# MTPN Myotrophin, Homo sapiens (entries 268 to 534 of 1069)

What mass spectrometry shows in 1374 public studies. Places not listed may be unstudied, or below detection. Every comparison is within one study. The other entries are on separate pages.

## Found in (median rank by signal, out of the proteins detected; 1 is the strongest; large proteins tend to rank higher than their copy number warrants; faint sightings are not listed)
CD3+ T cells [#610 of 3100 (1 study)]
H4 cells [#780 of 5100 (1 study)]
A549 cells (Homo sapiens with Severe acute respiratory syndrome coronavirus 2) [#740 of 4500 (3 studies, 390 to 1300)]
conventional CD4+ T cells [#600 of 3000 (1 study)]
skin fibroblasts [#730 of 4400 (7 studies, 47 to 2500)]
SGBS preadipocytes [#560 of 2600 (1 study)]
HPAC cells [#540 of 2400 (3 studies, 530 to 1300)]
iPSC-derived midbrain dopaminergic neurons [#910 of 6800 (2 studies, 450 to 1400)]
Huh7 cells (Homo sapiens with Zika virus) [#470 of 1800 (1 study)]
brainstem organoids [#610 of 3000 (1 study)]
MDA-MB-415 cells [#710 of 4000 (1 study)]
EA.hy926 cells [#990 of 7900 (2 studies, 950 to 1000)]
buccal epithelial cells [#240 of 440 (1 study)]
epithelial cells [#600 of 2900 (1 study)]
peripheral blood leukemia cells [#840 of 5600 (3 studies, 800 to 990)]
HFFF-TERT fibroblasts (Homo sapiens with human cytomegalovirus) [#850 of 5800 (1 study)]
melanoma [#970 of 7300 (3 studies, 180 to 2800)]
HEK293 cells [#850 of 5700 (46 studies, middle half 590 to 1400)]
SK-OV-3 cells [#660 of 3400 (6 studies, 400 to 1800)]
U937 cells [#830 of 5400 (6 studies, 340 to 1700)]
breast tumor [#760 of 4500 (4 studies, 470 to 2900)]
AML blasts [#860 of 5800 (2 studies, 790 to 930)]
HEL cells [#840 of 5500 (1 study)]
kidney tubular epithelial cells [#1100 of 9200 (1 study)]
MCF-7 cells [#760 of 4400 (34 studies, middle half 550 to 1600)]
intestine [#530 of 2200 (1 study)]
SW1990 cells [#960 of 7000 (1 study)]
glioblastoma [#690 of 3600 (7 studies, 380 to 1900)]
Hs 766T cells [#560 of 2400 (2 studies, 460 to 670)]
substantia nigra [#800 of 4800 (3 studies, 380 to 1100)]
CD8+ T cell clones [#610 of 2800 (1 study)]
brain [#770 of 4500 (4 studies, 510 to 1300)]
MDA-MB-436 cells [#470 of 1600 (1 study)]
low-grade serous ovarian carcinoma cell lines [#860 of 5500 (1 study)]
breast [#760 of 4200 (4 studies, 530 to 2200)]
HCT-15 cells [#900 of 5900 (2 studies, 380 to 1400)]
skin-derived mast cells [#750 of 4100 (1 study)]
glioblastoma primary cells [#660 of 3200 (1 study)]
bronchial epithelial cells [#710 of 3700 (3 studies, 600 to 900)]
Huh7 cells [#990 of 7200 (9 studies, middle half 940 to 3000)]
H1299 cells [#1000 of 7300 (3 studies, 740 to 1100)]
THP-1 cells (Homo sapiens with Semliki Forest virus) [#840 of 4900 (1 study)]
monocyte-derived macrophages [#780 of 4300 (9 studies, middle half 440 to 910)]
HD-MB03 cells [#790 of 4300 (2 studies, 700 to 880)]
gingiva [#460 of 1400 (1 study)]
NIH:OVCAR-3 cells [#850 of 4900 (1 study)]
Capan-2 cells [#590 of 2400 (3 studies, 400 to 840)]
glioma stem cells [#1000 of 6800 (2 studies, 210 to 1800)]
NT2 cells [#950 of 6100 (2 studies, 410 to 1500)]
OV81.2 cells [#1000 of 7200 (1 study)]
OVCAR-8 cells [#970 of 6300 (2 studies, 300 to 1600)]
NALM-6 cells [#1100 of 8100 (1 study)]
right atrium [#880 of 5200 (2 studies, 640 to 1100)]
amygdala [#510 of 1700 (1 study)]
lymph node [#550 of 2000 (1 study)]
HPDE cells [#620 of 2500 (1 study)]
IGROV1 cells [#890 of 5200 (1 study)]
HFF-1 cells [#850 of 4700 (4 studies, 300 to 1500)]
HT-29 cells [#1000 of 7100 (6 studies, 520 to 1600)]
frontal lobe [#680 of 3000 (1 study)]
peripheral blood mononuclear cells [#960 of 5900 (5 studies, 92 to 3400)]
OCI-Ly1 cells [#1100 of 7900 (1 study)]
Ewing sarcoma cells [#1100 of 7300 (1 study)]
seminal vesicle [#530 of 1800 (1 study)]
cytotrophoblast progenitor cells [#670 of 2900 (1 study)]
ovary [#750 of 3600 (2 studies, 640 to 860)]
cerebellum [#760 of 3700 (5 studies, 630 to 1400)]
hepatic progenitor cells [#730 of 3400 (1 study)]
skin mast cells [#680 of 2900 (1 study)]
bone marrow stromal stem cells [#770 of 3700 (1 study)]
DU145 cells [#1000 of 6200 (2 studies, 800 to 1200)]
BT-474 cells [#970 of 5800 (4 studies, 660 to 2900)]
SUIT-2 cells [#610 of 2300 (2 studies, 580 to 640)]
frontal cortex [#760 of 3500 (6 studies, 550 to 2100)]
RPTEC/TERT1 cells [#740 of 3300 (2 studies, 560 to 920)]
PeTa cells [#780 of 3700 (1 study)]
Huh7 cells (Homo sapiens with Poliovirus) [#540 of 1800 (1 study)]
cholangiocytes [#1100 of 7500 (1 study)]
THP-1 cells [#910 of 5000 (16 studies, middle half 620 to 2500)]
SET-2 cells [#990 of 5900 (1 study)]
CD8+ T cells [#590 of 2100 (3 studies, 370 to 1000)]
testis [#980 of 5700 (1 study)]
RKO cells [#990 of 5900 (7 studies, 680 to 2600)]
alveolar type 2 epithelial cells [#660 of 2600 (1 study)]
cardiac fibroblasts [#810 of 3900 (1 study)]
H460 cells [#890 of 4800 (2 studies, 660 to 1100)]
RPE1 cells [#800 of 3800 (4 studies, 630 to 3600)]
tumor-associated macrophages [#880 of 4700 (2 studies, 580 to 1200)]
aortic smooth muscle cells [#940 of 5300 (1 study)]
LUHMES cells [#890 of 4700 (2 studies, 250 to 1500)]
AGS cells [#960 of 5300 (3 studies, 910 to 1900)]
parietal cortex [#800 of 3700 (1 study)]
liver metastasis [#1100 of 7000 (1 study)]
BJ-5ta cells [#1100 of 6400 (1 study)]
cartilage chondrocytes [#740 of 3100 (1 study)]
differentiated SH-SY5Y cells [#490 of 1300 (1 study)]
coronary artery endothelial cells [#840 of 3900 (4 studies, 450 to 1400)]
amnion [#620 of 2100 (1 study)]
CD4+ CAR-T cells [#960 of 5100 (1 study)]
colon mucosa [#820 of 3700 (4 studies, 460 to 1300)]
451Lu cells [#850 of 4000 (1 study)]
RD cells [#1200 of 7700 (2 studies, 610 to 1800)]
H441 cells [#1200 of 7600 (3 studies, 600 to 2000)]
esophagus [#920 of 4600 (4 studies, 340 to 3000)]
MDA-MB-468 cells [#1000 of 5600 (5 studies, 820 to 1600)]
low-density neutrophils [#780 of 3200 (1 study)]
HK-2 cells [#930 of 4600 (2 studies, 330 to 1500)]
CFPAC-1 cells [#640 of 2200 (2 studies)]
HBEC3-KT cells [#930 of 4600 (1 study)]
AMO-1 cells [#860 of 3900 (2 studies, 410 to 1300)]
T47D cells [#940 of 4700 (6 studies, 370 to 3900)]
regulatory T cells [#760 of 3100 (1 study)]
heart left ventricle [#1000 of 5500 (3 studies, 950 to 3200)]
lung microvascular endothelial cells [#940 of 4600 (1 study)]
pancreatic tumor stroma [#600 of 1900 (1 study)]
CaOV3 cells [#980 of 5000 (1 study)]
U1 cells (Homo sapiens with Human immunodeficiency virus 1) [#1100 of 6400 (1 study)]
hepatocyte-like cells [#800 of 3300 (1 study)]
epidermal keratinocytes [#710 of 2600 (2 studies, 400 to 1000)]
thyroid gland [#880 of 4000 (3 studies, 720 to 1100)]
cultured cancer cells [#1300 of 8300 (1 study)]
neuroblastoma cells [#560 of 1600 (3 studies, 450 to 850)]
endometrial stromal cells [#500 of 1300 (1 study)]
HCC1937 cells [#900 of 4100 (1 study)]
iPSC-derived podocytes [#830 of 3400 (1 study)]
H226 cells [#800 of 3100 (1 study)]
NCI-H2030 cells [#1100 of 5600 (2 studies, 970 to 1200)]
olfactory neuroepithelial cells [#770 of 2900 (1 study)]
Huh7 cells (Homo sapiens with Dengue virus) [#610 of 1800 (1 study)]
granulosa cells [#900 of 4000 (4 studies, 700 to 1100)]
SW620 cells [#850 of 3500 (5 studies, 420 to 1700)]
anus [#720 of 2600 (1 study)]
HCT116 cells [#1000 of 4900 (33 studies, middle half 700 to 1400)]
skeletal muscle myotubes [#840 of 3400 (2 studies, 210 to 1500)]
adrenal gland [#1100 of 6300 (3 studies, 900 to 3100)]
LPS141 cells [#1200 of 6600 (1 study)]
meningioma [#580 of 1600 (2 studies, 480 to 680)]
143B cells [#970 of 4500 (1 study)]
3D intestinal model (Homo sapiens with Entamoeba histolytica) [#510 of 1200 (1 study)]
white matter [#810 of 3100 (4 studies, 370 to 1100)]
NCH82 cells [#740 of 2600 (1 study)]
ovarian tumor [#1300 of 7300 (3 studies, 660 to 1900)]
bone marrow mesenchymal stem cells [#780 of 2900 (2 studies, 460 to 1100)]
colon [#960 of 4300 (6 studies, 580 to 1800)]
SW480 and SW620 cells [#890 of 3700 (1 study)]
DLD-1 cells [#950 of 4200 (8 studies, middle half 670 to 1200)]
HFFF2 cells (Homo sapiens with Human betaherpesvirus 5) [#1200 of 6800 (1 study)]
colorectal tumor [#930 of 4000 (5 studies, 470 to 1300)]
A1847 cells [#970 of 4400 (1 study)]
right atrial appendage [#920 of 3900 (1 study)]
MCF7 and T47D cells [#1300 of 7400 (1 study)]
uterine fluid [#730 of 2400 (1 study)]
microglia [#1300 of 7200 (1 study)]
bone marrow mesenchymal stromal cells [#1000 of 4800 (2 studies, 780 to 1300)]
T24 cells [#1100 of 5700 (3 studies, 640 to 1700)]
NT2-D1 cells [#1000 of 4800 (1 study)]
vertebra [#1100 of 5700 (1 study)]
saliva [#450 of 900 (3 studies, 340 to 490)]
tumor pericytes [#1100 of 5600 (1 study)]
SKOV3-IP1 cells [#1200 of 6300 (1 study)]
iPSC-derived microglia [#840 of 3100 (3 studies, 390 to 2500)]
MUTZ-3 cells [#980 of 4200 (1 study)]
A-498 cells [#1100 of 5300 (2 studies, 300 to 1900)]
3D intestinal model [#500 of 1100 (1 study)]
ileum [#910 of 3500 (1 study)]
bone marrow leukemic blasts [#710 of 2200 (1 study)]
HEK293A cells [#1000 of 4400 (1 study)]
blood [#890 of 3400 (1 study)]
U2OS cells [#1200 of 6400 (15 studies, middle half 970 to 2100)]
brainstem [#970 of 4000 (1 study)]
gingival fibroblasts (Homo sapiens with Human alphaherpesvirus 1) [#1100 of 5200 (1 study)]
esophageal epithelium [#770 of 2500 (1 study)]
interventricular septum [#1100 of 5400 (1 study)]
A549 cells [#1200 of 6300 (28 studies, middle half 890 to 1900)]
iPSC-derived cardiomyocytes [#1200 of 6200 (5 studies, 860 to 1300)]
H4 neuroglioma cells [#920 of 3500 (1 study)]
bronchoalveolar lavage fluid [#680 of 1900 (4 studies, 200 to 1800)]
MCF10A cells [#920 of 3400 (9 studies, middle half 800 to 1400)]
iPSC-derived cardiac cells [#1300 of 6800 (1 study)]
Panc 10.05 cells [#1200 of 5500 (1 study)]
MKL-1 cells (Homo sapiens with Merkel cell polyomavirus) [#990 of 3900 (1 study)]
SK-HEP-1 cells [#960 of 3600 (1 study)]
CD8+ CAR-T cells [#1300 of 6400 (1 study)]
cerebellar cortex [#620 of 1500 (1 study)]
foreskin fibroblasts [#880 of 3000 (3 studies, 740 to 1600)]
22Rv1 cells [#1100 of 5100 (9 studies, middle half 1000 to 1800)]
cerebral cortex [#1200 of 5500 (5 studies, 680 to 2500)]
SUM159PT cells [#1200 of 5600 (5 studies, 540 to 1900)]
cardiac microtissue [#930 of 3300 (1 study)]
1321N1 cells [#1700 of 11000 (1 study)]
CD34+ bone marrow cells [#1000 of 4100 (1 study)]
C1R cells [#770 of 2200 (1 study)]
HPAF-II cells [#850 of 2700 (3 studies, 450 to 1100)]
BJ fibroblasts [#820 of 2500 (1 study)]
HCA2 fibroblasts [#730 of 2000 (1 study)]
brain microvascular endothelial cells [#1100 of 4900 (5 studies, 610 to 1900)]
pancreatic neuroendocrine neoplasm [#1400 of 7000 (1 study)]
stem cell-derived islets [#1100 of 4700 (1 study)]
H9 embryonic stem cells [#1100 of 4600 (1 study)]
UM-UC-3 cells [#1200 of 5200 (1 study)]
SK-N-BE(2) cells (Homo sapiens with Human alphaherpesvirus 3) [#1200 of 5600 (1 study)]
fibroblasts (Homo sapiens with human cytomegalovirus) [#1300 of 6600 (1 study)]
monocytes (Homo sapiens with Zika virus) [#890 of 2800 (1 study)]
WaGa cells (Homo sapiens with Merkel cell polyomavirus) [#1100 of 4200 (1 study)]
pericytes (Homo sapiens with Severe acute respiratory syndrome coronavirus 2) [#1300 of 6500 (1 study)]
neuroepithelial stem cells [#950 of 3200 (1 study)]
left atrial appendage [#780 of 2200 (1 study)]
oral squamous cell carcinoma [#1100 of 4600 (1 study)]
epidermis [#730 of 1900 (3 studies, 630 to 1400)]
sweat [#510 of 920 (2 studies, 500 to 520)]
A431/CCKBR cells [#1000 of 3500 (1 study)]
iPSC-derived neurons [#1400 of 6800 (6 studies, 240 to 4000)]
HMC3 cells [#1500 of 8100 (2 studies, 960 to 2100)]
amniotic fluid cells [#890 of 2700 (1 study)]
A549-hACE2 cells [#1400 of 6700 (1 study)]
luminal progenitor cells [#1300 of 5800 (1 study)]
iPSC-derived neural stem cells (Homo sapiens with Dengue virus) [#670 of 1500 (1 study)]
patient-derived tumoroids [#1400 of 6600 (1 study)]
iPSC-derived neural cells [#1600 of 8300 (1 study)]
PSN1 cells [#1600 of 8900 (1 study)]
fibroblasts (Homo sapiens with Murine respirovirus) [#1500 of 7300 (1 study)]
OKF6/TERT1 cells [#1100 of 4100 (1 study)]
PC-3 cells [#1400 of 6600 (8 studies, middle half 840 to 1700)]
LN-229 cells [#940 of 2900 (1 study)]
nasal secretions [#660 of 1400 (1 study)]
dermal microvascular endothelial cells [#1400 of 6700 (2 studies, 1400 to 1500)]
skin [#940 of 2900 (7 studies, 470 to 1300)]
neural stem cell spheroids [#910 of 2600 (1 study)]
cancer cell lines [#1500 of 6900 (2 studies, 1200 to 1700)]
JeKo-1 cells [#1300 of 5500 (1 study)]
UPMM3 cells [#1000 of 3200 (1 study)]
CD4+ T cells [#1300 of 5200 (4 studies, 480 to 3800)]
iPSC-derived astrocytes [#1500 of 6900 (3 studies, 1300 to 2300)]
bone marrow plasma cells [#1300 of 4900 (2 studies, 800 to 1700)]
ChiPS4 cells [#1100 of 3900 (1 study)]
iPSC-derived neural stem cells [#690 of 1500 (1 study)]
PNT1A cells [#1300 of 5300 (1 study)]
brown adipocytes [#990 of 3100 (1 study)]
bronchoalveolar lavage fluid (Homo sapiens with Severe acute respiratory syndrome coronavirus 2) [#480 of 720 (1 study)]
HepG2 cells [#1500 of 6400 (18 studies, middle half 1100 to 2800)]
prefrontal cortex [#730 of 1600 (3 studies, 300 to 1500)]
pancreatic tumor epithelium [#1000 of 3200 (1 study)]
prostate [#920 of 2500 (3 studies, 580 to 1400)]
sperm [#1200 of 4000 (7 studies, 630 to 3100)]
fibroblastic foci [#940 of 2700 (1 study)]
differentiated neurons [#1000 of 3200 (1 study)]
SK-MEL-28 cells [#1500 of 7000 (2 studies, 1400 to 1600)]
LNCaP cells [#1400 of 6000 (7 studies, 440 to 2800)]
left ventricle [#1300 of 5000 (5 studies, 780 to 1700)]
LS180 cells [#1900 of 11000 (1 study)]
2102Ep cells [#1000 of 3200 (1 study)]
prostate tumor xenograft [#710 of 1500 (1 study)]
A549 cells (Homo sapiens with Influenza A virus) [#1500 of 7100 (4 studies, 480 to 3700)]
Huh1 cells [#1400 of 5900 (2 studies)]
SW480 cells [#1400 of 6100 (8 studies, middle half 1100 to 1800)]
CHME3 cells [#1100 of 3800 (1 study)]
internal thoracic artery endothelial cells [#1000 of 3000 (1 study)]
A549-hACE2 cells (Homo sapiens with Severe acute respiratory syndrome coronavirus 2) [#1500 of 6700 (1 study)]
HT-1080 cells [#1300 of 5000 (5 studies, 420 to 1800)]
pericytes (Homo sapiens with Human immunodeficiency virus 1 with Severe acute respiratory syndrome coronavirus 2) [#1500 of 6500 (1 study)]
MO3.13 cells [#840 of 2000 (3 studies, 600 to 1100)]
SNU-C5 cells (Homo sapiens with Escherichia coli) [#1800 of 9100 (1 study)]
sonicate fluid [#820 of 1900 (2 studies, 340 to 1300)]
SNU-C5 cells [#1700 of 8000 (1 study)]
iPSC-derived neural stem cells (Homo sapiens with Zika virus) [#730 of 1500 (1 study)]
NCI-H23 cells [#1400 of 5400 (2 studies, 780 to 2000)]
DAOY cells [#1500 of 5900 (2 studies, 1400 to 1500)]